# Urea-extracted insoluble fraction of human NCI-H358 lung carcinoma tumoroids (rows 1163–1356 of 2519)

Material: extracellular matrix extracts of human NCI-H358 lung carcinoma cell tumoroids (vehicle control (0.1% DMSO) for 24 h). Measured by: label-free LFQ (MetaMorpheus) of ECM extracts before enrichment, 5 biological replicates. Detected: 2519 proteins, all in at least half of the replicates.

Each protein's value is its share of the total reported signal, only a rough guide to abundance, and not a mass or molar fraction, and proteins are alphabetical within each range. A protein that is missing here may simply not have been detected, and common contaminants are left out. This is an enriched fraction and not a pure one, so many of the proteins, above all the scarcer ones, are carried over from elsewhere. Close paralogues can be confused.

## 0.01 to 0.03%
ABCF1 (ATP-binding cassette sub-family F member 1) — annotated in: cytoplasm and nucleus
ABHD12 (Lysophosphatidylserine lipase ABHD12) — annotated in: endoplasmic reticulum
ACIN1 (Apoptotic chromatin condensation inducer in the nucleus) — annotated in: nucleus and nucleoplasm
ACOT7 (Cytosolic acyl coenzyme A thioester hydrolase) — annotated in: cytoplasm and cytosol
ACTL6A (Actin-like protein 6A) — annotated in: nucleus
ADGRE5 (Adhesion G protein-coupled receptor E5) — annotated in: cell membrane and secreted
AK3 (GTP:AMP phosphotransferase AK3, mitochondrial) — annotated in: mitochondrion
AK4 (Adenylate kinase 4, mitochondrial) — annotated in: mitochondrion
ALDH18A1 (Delta-1-pyrroline-5-carboxylate synthase) — annotated in: mitochondrion
ALDH9A1 (4-trimethylaminobutyraldehyde dehydrogenase) — annotated in: cytoplasm and cytosol
AP1G1 (AP-1 complex subunit gamma-1) — annotated in: Golgi and cytoplasmic vesicle
AP2A1 (AP-2 complex subunit alpha-1) — annotated in: cell membrane and membrane
APRT (Adenine phosphoribosyltransferase) — annotated in: cytoplasm
ARHGEF1 (Rho guanine nucleotide exchange factor 1) — annotated in: cytoplasm and membrane
ARHGEF2 (Rho guanine nucleotide exchange factor 2) — annotated in: cytoplasm and cytoskeleton
ARL6IP6 (ADP-ribosylation factor-like protein 6-interacting protein 6) — annotated in: nucleus
ARPC2 (Actin-related protein 2/3 complex subunit 2) — annotated in: cytoplasm and cytoskeleton
ASAH1 (Acid ceramidase) — annotated in: lysosome and secreted
ATL3 (Atlastin-3) — annotated in: endoplasmic reticulum
ATP6AP1 (V-type proton ATPase subunit S1) — annotated in: endoplasmic reticulum and cytoplasmic vesicle
BAIAP2 (BAR/IMD domain-containing adapter protein 2) — annotated in: cytoplasm and membrane
BAK1 (Bcl-2 homologous antagonist/killer) — annotated in: mitochondrion
CAPN2 (Calpain-2 catalytic subunit) — annotated in: cytoplasm and cell membrane
CD276 (CD276 antigen) — annotated in: membrane
CDIPT (CDP-diacylglycerol--inositol 3-phosphatidyltransferase) — annotated in: endoplasmic reticulum and cell membrane
CERS2 (Ceramide synthase 2) — annotated in: endoplasmic reticulum
CHORDC1 (Cysteine and histidine-rich domain-containing protein 1)
CHTOP (Chromatin target of PRMT1 protein) — annotated in: nucleus and nucleolus
CLPTM1L (Lipid scramblase CLPTM1L) — annotated in: endoplasmic reticulum
COLGALT1 (Procollagen galactosyltransferase 1) — annotated in: endoplasmic reticulum
COPS2 (COP9 signalosome complex subunit 2) — annotated in: cytoplasm and nucleus
COPS4 (COP9 signalosome complex subunit 4) — annotated in: cytoplasm and nucleus
COPZ1 (Coatomer subunit zeta-1) — annotated in: cytoplasm and Golgi
COX7A2 (Cytochrome c oxidase subunit 7A2, mitochondrial) — annotated in: mitochondrion
COX7A2L (Cytochrome c oxidase subunit 7A2-like, mitochondrial) — annotated in: mitochondrion
CP (Ceruloplasmin) — annotated in: secreted
CPM (Carboxypeptidase M) — annotated in: cell membrane
CPT2 (Carnitine O-palmitoyltransferase 2, mitochondrial) — annotated in: mitochondrion
CTPS1 (CTP synthase 1) — annotated in: cytoplasm and cytosol
CTTN (Src substrate cortactin) — annotated in: cytoplasm and cytoskeleton
DAZAP1 (DAZ-associated protein 1) — annotated in: cytoplasm and nucleus
DCXR (L-xylulose reductase) — annotated in: membrane
DDX1 (ATP-dependent RNA helicase DDX1) — annotated in: nucleus and cytoplasm
DDX3X (ATP-dependent RNA helicase DDX3X) — annotated in: cell membrane and nucleus
DDX47 (Probable ATP-dependent RNA helicase DDX47) — annotated in: nucleus and nucleolus
DDX6 (Probable ATP-dependent RNA helicase DDX6) — annotated in: cytoplasm and p-body
DNM1L (Dynamin-1-like protein) — annotated in: cytoplasm and cytosol
DPP7 (Dipeptidyl peptidase 2) — annotated in: lysosome and cytoplasmic vesicle
DRG1 (Developmentally-regulated GTP-binding protein 1) — annotated in: nucleus and cytoplasm
DTYMK (Thymidylate kinase)
DYNC1LI2 (Cytoplasmic dynein 1 light intermediate chain 2) — annotated in: cytoplasm and cytoskeleton
EFEMP1 (EGF-containing fibulin-like extracellular matrix protein 1) — annotated in: secreted and extracellular space
EFR3A (Protein EFR3 homolog A) — annotated in: cell membrane and cytoplasm
EIF3I (Eukaryotic translation initiation factor 3 subunit I) — annotated in: cytoplasm
EIF4B (Eukaryotic translation initiation factor 4B)
EIF4E (Eukaryotic translation initiation factor 4E) — annotated in: cytoplasm and p-body
EIF5A (Eukaryotic translation initiation factor 5A-1) — annotated in: cytoplasm and nucleus
ENDOD1 (Endonuclease domain-containing 1 protein) — annotated in: secreted
EPS8L2 (Epidermal growth factor receptor kinase substrate 8-like protein 2) — annotated in: cytoplasm and cell projection
ERGIC3 (Endoplasmic reticulum-Golgi intermediate compartment protein 3) — annotated in: endoplasmic reticulum and Golgi
FIS1 (Mitochondrial fission 1 protein) — annotated in: mitochondrion and peroxisome
FKBP8 (Peptidyl-prolyl cis-trans isomerase FKBP8) — annotated in: mitochondrion
FUCA1 (Tissue alpha-L-fucosidase) — annotated in: lysosome
FXR1 (RNA-binding protein FXR1) — annotated in: cytoplasm and cytoplasmic ribonucleoprotein granule
GGT1 (Glutathione hydrolase 1 proenzyme) — annotated in: cell membrane
GLS (Glutaminase kidney isoform, mitochondrial) — annotated in: mitochondrion and cytoplasm
GORASP2 (Golgi reassembly-stacking protein 2) — annotated in: Golgi and endoplasmic reticulum
GOT2 (Aspartate aminotransferase, mitochondrial) — annotated in: mitochondrion and cell membrane
GPRC5C (G-protein coupled receptor family C group 5 member C) — annotated in: cell membrane and cytoplasmic vesicle membrane
GRB2 (Growth factor receptor-bound protein 2) — annotated in: nucleus and cytoplasm
GRPEL1 (GrpE protein homolog 1, mitochondrial) — annotated in: mitochondrion
GSPT1 (Eukaryotic peptide chain release factor GTP-binding subunit ERF3A)
H1-3 (Histone H1.3) — annotated in: nucleus and chromosome
HAX1 (HCLS1-associated protein X-1) — annotated in: mitochondrion and endoplasmic reticulum
HEXA (Beta-hexosaminidase subunit alpha) — annotated in: lysosome
HSP90AA4P (Putative heat shock protein HSP 90-alpha A4) — annotated in: cytoplasm
HSPA4L (Heat shock 70 kDa protein 4L) — annotated in: cytoplasm and nucleus
IARS2 (Isoleucine--tRNA ligase, mitochondrial) — annotated in: mitochondrion
ICAM1 (Intercellular adhesion molecule 1) — annotated in: membrane
IDH3A (Isocitrate dehydrogenase [NAD] subunit alpha, mitochondrial) — annotated in: mitochondrion
IFT81 (Intraflagellar transport protein 81 homolog) — annotated in: cell projection and cilium
IGFBP2 (Insulin-like growth factor-binding protein 2) — annotated in: secreted
INPP5F (Phosphatidylinositide phosphatase SAC2) — annotated in: membrane and clathrin-coated pit
ISG15 (Ubiquitin-like protein ISG15) — annotated in: cytoplasm and secreted
KCNH1 (Voltage-gated delayed rectifier potassium channel KCNH1) — annotated in: cell membrane and nucleus
KRAS (GTPase KRas) — annotated in: cell membrane and endomembrane system
LAMTOR2 (Ragulator complex protein LAMTOR2) — annotated in: late endosome membrane and lysosome
LAMTOR3 (Ragulator complex protein LAMTOR3) — annotated in: late endosome membrane
LARP1 (La-related protein 1) — annotated in: cytoplasm and cytoplasmic granule
LARP7 (La-related protein 7) — annotated in: nucleus and nucleoplasm
LASP1 (LIM and SH3 domain protein 1) — annotated in: cytoplasm and cell cortex
LIMCH1 (LIM and calponin homology domains-containing protein 1) — annotated in: cytoplasm and cytoskeleton
LONP1 (Lon protease homolog, mitochondrial) — annotated in: mitochondrion
LSM6 (U6 snRNA-associated Sm-like protein LSm6) — annotated in: cytoplasm and nucleus
LYPLA1 (Acyl-protein thioesterase 1) — annotated in: cytoplasm and cell membrane
LYPLA2 (Acyl-protein thioesterase 2) — annotated in: cytoplasm
MAGOHB (Protein mago nashi homolog 2) — annotated in: nucleus
MAPK13 (Mitogen-activated protein kinase 13)
MCM2 (DNA replication licensing factor MCM2) — annotated in: nucleus and chromosome
MICOS10 (MICOS complex subunit MIC10) — annotated in: mitochondrion
MRPL17 (Large ribosomal subunit protein bL17m) — annotated in: mitochondrion
MRPL21 (Large ribosomal subunit protein bL21m) — annotated in: mitochondrion
MRPL27 (Large ribosomal subunit protein bL27m) — annotated in: mitochondrion
MT-ND5 (NADH-ubiquinone oxidoreductase chain 5) — annotated in: mitochondrion
MTA1 (Metastasis-associated protein MTA1) — annotated in: nucleus and cytoplasm
MYBBP1A (Myb-binding protein 1A) — annotated in: cytoplasm and nucleus
NAA15 (N-alpha-acetyltransferase 15, NatA auxiliary subunit) — annotated in: cytoplasm and nucleus
NARS1 (Asparagine--tRNA ligase, cytoplasmic) — annotated in: cytoplasm
NCBP1 (Nuclear cap-binding protein subunit 1) — annotated in: nucleus and cytoplasm
NDRG1 (Protein NDRG1) — annotated in: cytoplasm and cytosol
NDUFB11 (NADH dehydrogenase [ubiquinone] 1 beta subcomplex subunit 11, mitochondrial) — annotated in: mitochondrion
NHERF1 (Na(+)/H(+) exchange regulatory cofactor NHE-RF1) — annotated in: cytoplasm and apical cell membrane
NOLC1 (Nucleolar and coiled-body phosphoprotein 1) — annotated in: nucleus and nucleolus
NUDC (Nuclear migration protein nudC) — annotated in: cytoplasm and cytoskeleton
NUP205 (Nuclear pore complex protein Nup205) — annotated in: nucleus and nuclear pore complex
NUP54 (Nucleoporin p54) — annotated in: nucleus and nuclear pore complex
ORMDL1 (ORM1-like protein 1) — annotated in: endoplasmic reticulum
OS9 (Protein OS-9) — annotated in: endoplasmic reticulum
PAFAH1B3 (Platelet-activating factor acetylhydrolase IB subunit alpha1) — annotated in: cytoplasm
PAK2 (Serine/threonine-protein kinase PAK 2) — annotated in: cytoplasm and nucleus
PCK2 (Phosphoenolpyruvate carboxykinase [GTP], mitochondrial) — annotated in: mitochondrion
PEBP1 (Phosphatidylethanolamine-binding protein 1) — annotated in: cytoplasm
PFKM (ATP-dependent 6-phosphofructokinase, muscle type) — annotated in: cytoplasm
PFKP (ATP-dependent 6-phosphofructokinase, platelet type) — annotated in: cytoplasm
PFN2 (Profilin-2) — annotated in: cytoplasm and cytoskeleton
PGAM1 (Phosphoglycerate mutase 1)
PIGK (GPI-anchor transamidase) — annotated in: endoplasmic reticulum
PLOD1 (Procollagen-lysine,2-oxoglutarate 5-dioxygenase 1) — annotated in: rough endoplasmic reticulum membrane
PLPP2 (Phospholipid phosphatase 2) — annotated in: membrane and cell membrane
PMFBP1 (Polyamine-modulated factor 1-binding protein 1) — annotated in: cell projection and cilium
POF1B (Protein POF1B) — annotated in: cell junction and tight junction
PPIL1 (Peptidyl-prolyl cis-trans isomerase-like 1) — annotated in: nucleus
PRKCA (Protein kinase C alpha type) — annotated in: cytoplasm and cell membrane
PRMT5 (Protein arginine N-methyltransferase 5) — annotated in: cytoplasm and nucleus
PSMB6 (Proteasome subunit beta type-6) — annotated in: cytoplasm and nucleus
PSMC4 (26S proteasome regulatory subunit 6B) — annotated in: cytoplasm and nucleus
PSMD13 (26S proteasome non-ATPase regulatory subunit 13)
PSMD6 (26S proteasome non-ATPase regulatory subunit 6)
PSMD7 (26S proteasome non-ATPase regulatory subunit 7)
PTCD3 (Small ribosomal subunit protein mS39) — annotated in: mitochondrion
PTDSS1 (Phosphatidylserine synthase 1) — annotated in: endoplasmic reticulum
PTPRJ (Receptor-type tyrosine-protein phosphatase eta) — annotated in: cell membrane and cell projection
PTRH2 (Peptidyl-tRNA hydrolase 2, mitochondrial) — annotated in: mitochondrion
PVR (Poliovirus receptor) — annotated in: cell membrane and secreted
QARS1 (Glutamine--tRNA ligase) — annotated in: cytoplasm and cytosol
RAB10 (Ras-related protein Rab-10) — annotated in: cytoplasmic vesicle membrane and Golgi
RANBP1 (Ran-specific GTPase-activating protein)
RANGAP1 (Ran GTPase-activating protein 1) — annotated in: cytoplasm and nucleus
RBM25 (RNA-binding protein 25) — annotated in: nucleus and cytoplasm
RCN1 (Reticulocalbin-1) — annotated in: endoplasmic reticulum
RFC2 (Replication factor C subunit 2) — annotated in: nucleus
RMND1 (Required for meiotic nuclear division protein 1 homolog) — annotated in: mitochondrion
RNF213 (E3 ubiquitin-protein ligase RNF213) — annotated in: cytoplasm and cytosol
RPL38 (Large ribosomal subunit protein eL38) — annotated in: cytoplasm
RPL9 (Large ribosomal subunit protein uL6) — annotated in: cytoplasm
RPLP1 (Large ribosomal subunit protein P1)
SACM1L (Phosphatidylinositol-3-phosphatase SAC1) — annotated in: endoplasmic reticulum and Golgi
SCCPDH (Saccharopine dehydrogenase-like oxidoreductase)
SCP2 (Sterol carrier protein 2) — annotated in: peroxisome and cytoplasm
SEL1L (Protein sel-1 homolog 1) — annotated in: endoplasmic reticulum
SH3GLB2 (Endophilin-B2) — annotated in: cytoplasm
SKP1 (S-phase kinase-associated protein 1)
SLIRP (SRA stem-loop-interacting RNA-binding protein, mitochondrial) — annotated in: mitochondrion and nucleus
SLTM (SAFB-like transcription modulator) — annotated in: nucleus
SMCHD1 (Structural maintenance of chromosomes flexible hinge domain-containing protein 1) — annotated in: chromosome
SNX27 (Sorting nexin-27) — annotated in: early endosome membrane and cytoplasm
SNX6 (Sorting nexin-6) — annotated in: early endosome and early endosome membrane
SORD (Sorbitol dehydrogenase) — annotated in: mitochondrion and cell projection
SPINT2 (Kunitz-type protease inhibitor 2) — annotated in: cell membrane and cytoplasm
SPTBN5 (Spectrin beta chain, non-erythrocytic 5) — annotated in: cytoplasm and cytoskeleton
SRP54 (Signal recognition particle subunit SRP54) — annotated in: nucleus and cytoplasm
SRPRB (Signal recognition particle receptor subunit beta) — annotated in: endoplasmic reticulum
SRRT (Serrate RNA effector molecule homolog) — annotated in: nucleus and nucleoplasm
STEAP3 (Metalloreductase STEAP3) — annotated in: endosome membrane
STRIP2 (Striatin-interacting protein 2) — annotated in: cytoplasm
STX7 (Syntaxin-7) — annotated in: early endosome membrane
TCOF1 (Treacle protein) — annotated in: nucleus and nucleolus
TIMM44 (Mitochondrial import inner membrane translocase subunit TIM44) — annotated in: mitochondrion
TJP2 (Tight junction protein 2) — annotated in: cell junction and adherens junction
TKFC (Triokinase/FMN cyclase)
TOP2A (DNA topoisomerase 2-alpha) — annotated in: cytoplasm and nucleus
TOP2B (DNA topoisomerase 2-beta) — annotated in: nucleus and nucleolus
TRA2A (Transformer-2 protein homolog alpha) — annotated in: nucleus
TRAM1 (Translocating chain-associated membrane protein 1) — annotated in: endoplasmic reticulum
TSG101 (Tumor susceptibility gene 101 protein) — annotated in: cytoplasm and early endosome membrane
TUBG1 (Tubulin gamma-1 chain) — annotated in: cytoplasm and cytoskeleton
TXNDC17 (Thioredoxin domain-containing protein 17) — annotated in: cytoplasm
UBE2N (Ubiquitin-conjugating enzyme E2 N) — annotated in: nucleus and cytoplasm
UBE2V2 (Ubiquitin-conjugating enzyme E2 variant 2)
UBR4 (E3 ubiquitin-protein ligase UBR4) — annotated in: cytoplasm and cytoskeleton
UFD1 (Ubiquitin recognition factor in ER-associated degradation protein 1) — annotated in: nucleus and cytoplasm
UQCRQ (Cytochrome b-c1 complex subunit 8) — annotated in: mitochondrion
USP10 (Ubiquitin carboxyl-terminal hydrolase 10) — annotated in: cytoplasm and nucleus
ZFR (Zinc finger RNA-binding protein) — annotated in: nucleus and cytoplasm